**Caenorhabditis elegans ndua-7 (NADH dehydrogenase [ubiquinone] 1 alpha subcomplex subunit 7)**

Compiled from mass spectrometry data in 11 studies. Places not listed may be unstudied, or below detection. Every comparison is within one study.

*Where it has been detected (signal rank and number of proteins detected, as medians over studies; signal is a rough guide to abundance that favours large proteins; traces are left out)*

• whole organism: #370 of 3500 (3 studies, 290 to 570)
• intestine: #580 of 2200 (1 study)
• whole body: #910 of 3200 (2 studies, 640 to 1200)
• L4 larva: #670 of 1700 (1 study)
• whole worm: #770 of 1400 (1 study)
• whole animal: #1600 of 4700 (2 studies, 820 to 2400)

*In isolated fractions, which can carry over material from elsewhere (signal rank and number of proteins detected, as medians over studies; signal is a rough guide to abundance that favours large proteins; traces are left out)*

• whole animal, polysomes: #240 of 2900 (1 study)

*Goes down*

• D76N β2-microglobulin expression vs control strain [whole day-5 adult Caenorhabditis elegans (smg-1 background strain PD8120) grown at 25°C]: 1.7× (n=3)